# Triadin (TRDN) in Homo sapiens

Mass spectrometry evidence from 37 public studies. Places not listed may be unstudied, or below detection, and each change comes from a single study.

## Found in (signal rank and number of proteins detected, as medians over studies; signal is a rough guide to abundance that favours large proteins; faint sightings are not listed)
- soleus muscle: #400 of 4700 (2 studies, 280 to 510)
- right atrium: #490 of 5200 (1 study)
- muscle-tendon tissue: #420 of 3000 (1 study)
- skeletal muscle fibers: #420 of 2200 (7 studies, 130 to 900)
- skeletal muscle: #650 of 2200 (13 studies, middle half 530 to 830)
- left atrial appendage: #800 of 2200 (1 study)
- left ventricle myocardium: #940 of 2800 (1 study)
- type 2 skeletal muscle fibers: #800 of 1900 (1 study)
- type 1 skeletal muscle fibers: #960 of 1900 (1 study)
- interventricular septum: #1700 of 5400 (1 study)
- myocardium: #2500 of 6000 (1 study)
- left ventricle: #2500 of 5800 (2 studies, 790 to 4200)
- iPSC-derived cardioids: #2200 of 4600 (1 study)
- midbrain organoids: #3200 of 6300 (1 study)
- heart: #2800 of 4300 (2 studies, 2700 to 3000)

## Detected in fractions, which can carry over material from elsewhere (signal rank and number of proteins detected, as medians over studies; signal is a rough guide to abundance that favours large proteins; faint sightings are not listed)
- skeletal muscle, mitochondria-enriched fraction: #240 of 1100 (1 study)
- HEK293 cells, polysome fractions 11-20: #460 of 2300 (1 study)
- HEK293 cells, polysome fractions 9-10: #810 of 2900 (1 study)

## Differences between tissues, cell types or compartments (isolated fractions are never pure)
- Homo sapiens skeletal muscle | type II vs type I fibers, before training | 1.8× higher (n=12)
- Homo sapiens skeletal muscle | type II vs type I fibers, before training | 1.7× higher (n=12)
- Homo sapiens skeletal muscle fibers | fast-twitch vs slow-twitch fibers, before training | 2.3× higher (n=5)